**Bos taurus Caveolae associated protein 1 (PTRF)**

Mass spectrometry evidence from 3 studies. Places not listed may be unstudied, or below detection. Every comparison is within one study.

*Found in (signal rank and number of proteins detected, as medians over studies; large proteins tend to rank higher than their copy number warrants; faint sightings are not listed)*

• testis [#230 of 4400 (1 study)]
• skeletal muscle [#250 of 940 (1 study)]
• anterior pituitary [#1600 of 3800 (1 study)]